Fhdc1, FH2 domain-containing protein 1 in Rattus norvegicus

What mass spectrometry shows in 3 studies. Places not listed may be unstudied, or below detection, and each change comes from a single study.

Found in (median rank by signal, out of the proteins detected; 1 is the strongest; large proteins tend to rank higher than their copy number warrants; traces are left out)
* INS-1 cells [#1100 of 5000 (1 study)]
* INS-1E cells [#3700 of 10000 (1 study)]

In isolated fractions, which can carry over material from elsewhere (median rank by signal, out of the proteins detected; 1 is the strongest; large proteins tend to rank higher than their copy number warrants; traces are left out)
* INS-1E cells, membranes [#1900 of 9300 (1 study)]

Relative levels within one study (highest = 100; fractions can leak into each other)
* fractions of INS-1E cells: membranes 100, whole 42, nucleus 42, cytoplasm 18

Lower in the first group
* NHE6 knockout vs wild type [hippocampus of 8.5-month-old male rats]: 1.6× (n=7)

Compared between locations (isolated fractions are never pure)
* cytoplasm vs total lysate [Rattus norvegicus INS-1E cells]: 3.4× lower (n=3)
* membrane fraction vs total lysate [Rattus norvegicus INS-1E cells]: 2× higher (n=3)